Oryza sativa LOC_Os03g42750, Roothairless 1, putative, expressed

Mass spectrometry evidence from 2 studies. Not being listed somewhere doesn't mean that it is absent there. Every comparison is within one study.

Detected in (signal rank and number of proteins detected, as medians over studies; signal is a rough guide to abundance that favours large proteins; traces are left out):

• leaf (Oryza sativa with Magnaporthe oryzae)  #1500 of 2300 (1 study)

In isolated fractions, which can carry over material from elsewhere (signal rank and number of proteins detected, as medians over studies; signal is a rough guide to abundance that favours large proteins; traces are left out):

• leaf sheath, plasma membrane  #160 of 1900 (1 study)
• etiolated seedling, plasma membrane  #160 of 1500 (1 study)
• leaf, plasma membrane  #320 of 2000 (1 study)